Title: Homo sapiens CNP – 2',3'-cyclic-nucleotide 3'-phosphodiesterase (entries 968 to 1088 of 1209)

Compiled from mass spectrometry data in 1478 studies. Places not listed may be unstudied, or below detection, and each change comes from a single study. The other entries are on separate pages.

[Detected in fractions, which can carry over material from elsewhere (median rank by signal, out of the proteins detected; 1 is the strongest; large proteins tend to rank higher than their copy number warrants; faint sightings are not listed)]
- retina, lysis buffer extract; #1200 of 4400 (1 study)

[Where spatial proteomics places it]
- plasma membrane; Flp-In 293 cells, MRC-5 cells, U2OS cells, HEK293 cells, SGBS preadipocytes, iNeurons, CFBE41o- cells, A549 cells

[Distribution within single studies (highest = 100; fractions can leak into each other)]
- skin cancer cell lines 100, central nervous system cancer cell lines 75, soft tissue cancer cell lines 68, biliary tract cancer cell lines 57, down to haematopoietic and lymphoid cancer cell lines 32
- fractions of HEK293 cells: plasma membrane 100, crude membranes 26, whole 5, cytosol 2
- HCC1569 cells 100, HCC1954 cells 83, BT-549 cells 78, SK-BR-3 cells 77, down to MCF7 cells 47
- A-498 cells 100, ECRF24 cells 96, ACHN cells 86, Caki-2 cells 82, down to Caki-1 cells 43
- SUP-B15 cells cell surface 100, REH cells cell surface 91, BEL-1 cells cell surface 84, TOM-1 cells cell surface 75, down to KOPN-8 cells cell surface 29
- T47D cells 100, BT-20 cells 94, HCC1937 cells 36, MCF7 cells 11, down to MDA-MB-415 cells 8
- THP-1 cells 100, SET-2 cells 100, RS4;11 cells 97, MM1 cells 73, down to PL-21 cells 32
- SK-MEL-3 cells 100, G-361 cells 60, A375 cells 41, SK-MEL-1 cells 36, down to RPMI-7951 cells 26
- COG-LL-394h cells 100, COG-LL-355h cells 81, COG-LL-402h cells 79, Kasumi-10 cells 76, down to A3 cells 44
- foreskin fibroblasts 100, embryonic stem cells 42, 2102Ep cells 31
- SK-BR-3 cells membranes 100, Caco-2 cells membranes 71, PNT2 cells membranes 33
- fractions of trophectoderm stem cells: extracellular vesicles 100, whole 5, nanovesicles 5
- HepG2 cells 100, HuH-1 cells 45, SNU-387 cells 36, Hep3B cells 32, down to HuH-6 cells 16
- HepG2 cells 100, A549 cells 33, GAMG cells 32, LNCaP cells 29, down to MCF7 cells 7
- HepG2 cells 100, HuH-1 cells 46, SNU-387 cells 35, PH5CM-LTb1 cells 32, down to Huh-6 cells 16
- NCI-H1975 cells culture medium 100, NCI-H1437 cells culture medium 62, NCI-H23 cells culture medium 45
- SK-OV-3 cells 100, IGROV1 cells 94, KURAMOCHI cells 91, CaOV3 cells 86, down to NIH:OVCAR-3 cells 40
- fractions of DiFi cells: extracellular vesicles 100, heavy extracellular vesicles 13
- fractions of HEK293T cells: REEP5-positive ER membrane vesicles 100, microsomes 69, whole 49
- fractions of MDA-MB-231 cells: motile vesicles 100, small extracellular vesicles 79, blebbisomes 65, large extracellular vesicles 46

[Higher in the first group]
- interferon alpha (500 U/mL, 16 h) vs untreated, in eGFP-expressing cells, in human A549 cells with doxycycline-induced expression of a V5-tagged protein: 2.3-fold (n=3)
- wild-type IFN-beta 10x vs mock, in human A549 lung epithelial cells carrying an ISG15-promoter Renilla reporter (AIR cells): 1.6-fold (n=3)
- IFN-beta deltaS13 10x vs mock, in human A549 lung epithelial cells carrying an ISG15-promoter Renilla reporter (AIR cells): 2.3-fold (n=3)
- ARDS vs healthy control, in sorted CD14++CD16- classical blood monocytes of adults: 3.8-fold (n=4)
- 7 days storage vs immediate processing, citrate tube, in large extracellular vesicles isolated from blood plasma of healthy adults: 10-fold (n=3)
- KIF3A knockdown vs control siRNA, in human BT-12 atypical teratoid/rhabdoid tumor cells: 1.5-fold (n=4)
- ancestral SARS-CoV-2 (3 days) vs UV-inactivated ancestral virus, in human Calu-3 lung adenocarcinoma cells: 1.4-fold (n=3)
- ancestral SARS-CoV-2 (3 days) vs not infected, in human Calu-3 lung adenocarcinoma cells: 1.3-fold (n=3)
- alpha variant SARS-CoV-2 (3 days) vs not infected, in human Calu-3 lung adenocarcinoma cells: 1.4-fold (n=3)
- alpha variant SARS-CoV-2 (7 days) vs not infected, in human Calu-3 lung adenocarcinoma cells: 1.4-fold (n=3)
- 100 U interferon-beta vs vehicle at time point 7, in primary human CD4 T cells: 1.7-fold (n=4)
- 1000 U interferon-beta vs vehicle at time point 7, in primary human CD4 T cells: 1.7-fold (n=4)
- day 70 vs day 0 of differentiation, in human cerebral organoids derived from stem cells: 1.4-fold (n=4)
- day 120 vs day 0 of differentiation, in human cerebral organoids derived from stem cells: 1.7-fold (n=4)
- cortical organoids (IDMA medium) vs undifferentiated iPSCs, in 10-week cortical organoids differentiated from human induced pluripotent stem cells vs human induced pluripotent stem cells (UCLiOO017-A-1 line): 2.3-fold (n=3)
- cortical organoids (BrainPhys medium) vs undifferentiated iPSCs, in 10-week cortical organoids differentiated from human induced pluripotent stem cells vs human induced pluripotent stem cells (UCLiOO017-A-1 line): 2.7-fold (n=3)
- STM METTL3 inhibitor vs DMSO, in cultured human cells: 1.5-fold (n=4)
- 14 days of differentiation (PBS) vs undifferentiated, in human neural stem cells differentiated in culture for 14 days vs human neural stem cells in culture: 1.7-fold (n=3)
- 30 days of differentiation vs undifferentiated stem cells, in human neocortex-derived neuroepithelial stem cell cultures: 1.5-fold (n=3)
- 60 days of differentiation vs undifferentiated stem cells, in human neocortex-derived neuroepithelial stem cell cultures: 2.3-fold (n=3)
- 90 days of differentiation vs undifferentiated stem cells, in human neocortex-derived neuroepithelial stem cell cultures: 2.8-fold (n=3)
- 120 days of differentiation vs undifferentiated stem cells, in human neocortex-derived neuroepithelial stem cell cultures: 2.8-fold (n=2)
- rosiglitazone vs solvent control, in adipocytes differentiated in culture from stromal vascular fraction cells of human subcutaneous adipose tissue: 1.5-fold (n=7)
- embryoid bodies vs iPSCs, in embryoid bodies differentiated from human hi12 iPSCs vs human hi12 induced pluripotent stem cells: 1.3-fold (n=3)
- USP18 knockout vs wild type, both treated with IFN, in human HAP1 cells: 2.5-fold (n=3)
- IFNα2a vs untreated, in USP18 knockout, in human HAP1 cells: 3.5-fold (n=3)
- gefitinib-resistant HCC827/GR vs parental HCC827, in human HCC827 lung adenocarcinoma cells: 2.6-fold (n=3)
- TSPAN2 overexpression vs CD63 overexpression, in extracellular vesicles from human HEK-293T cells: 1.6-fold (n=3)
- MG132 vs DMSO in complete medium, in human HEK293T cells: 1.6-fold (n=4)
- MG132 vs DMSO in cysteine-free medium, in human HEK293T cells: 2.1-fold (n=4)
- MLN4924 vs DMSO in cysteine-free medium, in human HEK293T cells: 1.5-fold (n=4)
- day 12 of hepatogenic differentiation vs day 0 undifferentiated, in human induced pluripotent stem cells undergoing hepatogenic differentiation: 1.8-fold (n=4)
- day 12 of HC3X differentiation vs day 0 undifferentiated, in human induced pluripotent stem cells undergoing hepatogenic differentiation: 1.6-fold (n=4)
- day 20 of HC3X differentiation vs day 0 undifferentiated, in human induced pluripotent stem cells undergoing hepatogenic differentiation: 1.9-fold (n=4)
- HCMV infection (48 h) vs mock, in wild-type cells, in human HFF-1 foreskin fibroblasts: 2.1-fold (n=4)
- HCMV infection (72 h) vs mock, in wild-type cells, in human HFF-1 foreskin fibroblasts: 1.6-fold (n=4)
- HCMV infection (48 h) vs mock, in ZAP knockout cells, in human HFF-1 foreskin fibroblasts: 1.8-fold (n=4)
- HCMV infection (72 h) vs mock, in ZAP knockout cells, in human HFF-1 foreskin fibroblasts: 1.5-fold (n=4)
- day 7 vs day 0 of differentiation, in human imBMEP-A immortalized bone marrow erythroid progenitor cells: 1.7-fold (n=8)
- Ngn2-induced neurons (18 days) vs hiPSCs, in human hiPSC-derived Ngn2-induced neurons vs human hiPSCs: 2.5-fold (n=2)
- day 15 vs day 9 of differentiation, in human iPSC-derived NGN2-induced glial-free excitatory neurons (igNeurons) differentiated from iPSCs: 1.9-fold (n=3)
- day 40 neurons vs undifferentiated iPSCs, in human iPSC-derived NGN2-induced glial-free excitatory neurons (igNeurons) differentiated from iPSCs: 3.7-fold (n=3)
- day 7 of neuronal induction vs undifferentiated iPSCs, in human iPSC-derived cells carrying doxycycline-inducible NGN2, cultured feeder-free: 1.6-fold (n=3)
- day 14 of neuronal induction vs undifferentiated iPSCs, in human iPSC-derived cells carrying doxycycline-inducible NGN2, cultured feeder-free: 2.5-fold (n=3)
- day 60 vs day 5 of maturation, wild type, in human iPSC-derived cardiomyocytes: 3-fold (n=3)
- day 60 vs day 5 of maturation, cTnC D65A mutant, in human iPSC-derived cardiomyocytes: 2.3-fold (n=3)
- day 17 of differentiation vs day 0, in human induced pluripotent stem cells differentiated into keratinocytes in culture: 1.6-fold (n=5)
- day 10 of neuronal differentiation vs undifferentiated iPSCs, in human KOLF2.1J iPSCs differentiated into neurons in culture: 1.6-fold (n=5)
- day 14 of neuronal differentiation vs undifferentiated iPSCs, in human KOLF2.1J iPSCs differentiated into neurons in culture: 1.9-fold (n=5)
- day 21 of neuronal differentiation vs undifferentiated iPSCs, in human KOLF2.1J iPSCs differentiated into neurons in culture: 2.2-fold (n=5)
- day 28 of neuronal differentiation vs undifferentiated iPSCs, in human KOLF2.1J iPSCs differentiated into neurons in culture: 2.7-fold (n=5)
- day 7 of differentiation vs day 0 iPSCs, in human Ff-I01 iPSCs differentiated into hepatocyte-like cells in 2D culture: 1.9-fold (n=3)
- day 9 of differentiation vs day 0 iPSCs, in human Ff-I01 iPSCs differentiated into hepatocyte-like cells in 2D culture: 1.6-fold (n=3)
- day 11 of differentiation vs day 0 iPSCs, in human Ff-I01 iPSCs differentiated into hepatocyte-like cells in 2D culture: 1.4-fold (n=3)
- day 13 of differentiation vs day 0 iPSCs, in human Ff-I01 iPSCs differentiated into hepatocyte-like cells in 2D culture: 1.6-fold (n=3); this study has 2 more such comparisons
- MYLIP knockdown vs non-targeting control, in lysosomes isolated by Lyso-IP from human K562 CRISPRi cells (total lysosomal extract): 1.3-fold (n=3)
- differentiation day 1 (24 h) vs proliferating myoblasts (day -1), in immortalized human KM155C25 skeletal muscle satellite cells: 1.6-fold (n=3)
- differentiation day 2 (48 h) vs proliferating myoblasts (day -1), in immortalized human KM155C25 skeletal muscle satellite cells: 1.5-fold (n=3)
- differentiation day 3 (72 h) vs proliferating myoblasts (day -1), in immortalized human KM155C25 skeletal muscle satellite cells: 1.4-fold (n=3)
- differentiation day 4 (96 h) vs proliferating myoblasts (day -1), in immortalized human KM155C25 skeletal muscle satellite cells: 1.3-fold (n=3)
- LNCaP prostate cancer cells vs benign RWPE-1 cells, both in MEM, in human LNCaP prostate cancer cells vs human RWPE-1 benign prostate epithelial cells: 1.7-fold (n=3)
- day 15 of differentiation vs day 0, wild type, in human LUHMES cells differentiated towards neurons in culture: 1.8-fold (n=3)
- STARD7 shRNA knockdown vs control shRNA, in human MCF7 breast cancer cells: 2.4-fold (n=3)
- palbociclib (7 days) vs DMSO, in serum-containing medium, in human MDA-MB-231 breast cancer cells: 1.5-fold (n=2)
- palbociclib (7 days) vs DMSO, serum-free medium for the last 24 h, in human MDA-MB-231 breast cancer cells: 1.4-fold (n=3)
- palbociclib (7 days) vs DMSO, in serum-free culture medium of human MDA-MB-231 breast cancer cells: 1.7-fold (n=3)
- MDA-MB-231 triple-negative breast cancer cells vs non-tumorigenic MCF-10A cells, in human MDA-MB-231 breast cancer cells vs human MCF-10A breast epithelial cells: 1.6-fold (n=9)
- M1 polarization (LPS + IFN-gamma) vs M2 polarization (IL-4 + IL-13), in in vitro polarized macrophages derived from blood monocytes of healthy donors: 1.7-fold (n=3)
- day 21 neural stem cells vs day 0 iPSCs, in 3D neural stem cell spheroids derived from human SBAD2 iPSCs by neural induction vs human SBAD2 induced pluripotent stem cells: 2.7-fold (n=5)
- RMC-7977 (168 h) vs DMSO, in human PANC-1 pancreatic cancer cells: 2.2-fold (n=3)
- 500 nM brequinar (7 days) vs DMSO, in human PaTu-8902 pancreatic cancer cells: 1.4-fold (n=3)
- 5 uM brequinar (7 days) vs DMSO, in human PaTu-8902 pancreatic cancer cells: 1.5-fold (n=3)
- 5 uM brequinar (24 h) vs DMSO, in human PaTu-8988T pancreatic cancer cells: 1.5-fold (n=3)
- PC3 prostate cancer cells vs benign RWPE-1 cells, both in MEM, in human PC3 prostate cancer cells vs human RWPE-1 benign prostate epithelial cells: 1.6-fold (n=3)
- blood frozen at -80 °C for 21 days vs fresh, ultracentrifuged vesicles, in erythrocyte membrane vesicles from human donor erythrocytes, purified by ultracentrifugation on a citrate cushion: 7.9-fold (n=3)
- day 3 vs day 0 of neuronal induction, 2D culture, in human ReNcell neural stem cells differentiated into neurons: 1.6-fold (n=2)
- day 8 vs day 0 of neuronal induction, 2D culture, in human ReNcell neural stem cells differentiated into neurons: 1.9-fold (n=2)
- day 18 vs day 0 of neuronal induction, 2D culture, in human ReNcell neural stem cells differentiated into neurons: 1.9-fold (n=2)
- day 3 vs day 0 of neuronal induction, 3D culture, in human ReNcell neural stem cells differentiated into neurons: 1.4-fold (n=2); this study has 2 more such comparisons
- retinoic acid (7 days) vs vehicle, in human SH-SY5Y neuroblastoma cells: 1.7-fold (n=3)
- differentiated vs undifferentiated, wild type, in human SH-SY5Y neuroblastoma cells: 1.7-fold (n=3)
- retinoic acid in 10% FBS for 6 days vs undifferentiated, in human SH-SY5Y neuroblastoma cells: 4.1-fold (n=3)
- retinoic acid then retinoic acid plus TPA in 10% FBS for 6 days vs undifferentiated, in human SH-SY5Y neuroblastoma cells: 2.3-fold (n=3)
- retinoic acid in 3% FBS for 6 days vs undifferentiated, in human SH-SY5Y neuroblastoma cells: 4.2-fold (n=3)
- retinoic acid then retinoic acid plus TPA in 3% FBS for 6 days vs undifferentiated, in human SH-SY5Y neuroblastoma cells: 1.9-fold (n=3)
- abrocitinib 4 weeks vs before treatment, lesional skin, in skin tape strips from adults with moderate-to-severe atopic dermatitis, abrocitinib arm: 1.9-fold (n=11)
- 4 days vs 0 min of differentiation, in human pluripotent stem cells differentiating into cerebral organoids: 1.3-fold (n=4)
- MZ1-resistant vs parental, in human SUM159 breast cancer cells: 1.6-fold (n=4)
- Sertoli cell only syndrome vs obstructive azoospermia with normal spermatogenesis, in formalin-fixed paraffin-embedded testis biopsies from men with azoospermia: 6.4-fold (n=9)
- TNF plus cycloheximide (4 h) vs before treatment, in culture supernatant of human THP-1 cells: 13-fold (n=4)
- TNF plus cycloheximide (24 h) vs before treatment, in culture supernatant of human THP-1 cells: 2.5-fold (n=4)
- 40 nM bis-HTE-dd-cGAMP for 18 h vs untreated, in human THP-1 monocytic cells: 1.9-fold (n=4)
- heat-inactivated MVA (12 h) vs mock-infected (12 h), in PMA-differentiated human THP-1 macrophages: 1.6-fold (n=2)
- tRNALeu(TAA) transfection vs no tRNA, both with 100 nM camptothecin, in human TOV-112D ovarian cancer cells treated with transfection reagent: 1.9-fold (n=3)
- 2% DMSO vs N2B27 medium without DMSO, in human naive pluripotent stem cells differentiated in 2D culture toward trophectoderm: 1.7-fold
- DON plus prostratin vs untreated, in human U1 promonocytic cells latently infected with HIV-1: 1.4-fold (n=3)
- U266 EVs vs MM.1s EVs, in extracellular vesicles from human U266 multiple myeloma cells vs extracellular vesicles from human MM.1s multiple myeloma cells: 2.9-fold (n=3)
- DON vs untreated, in human U937 promonocytic cells: 1.5-fold (n=3)
- DON plus prostratin vs untreated, in human U937 promonocytic cells: 1.5-fold (n=3)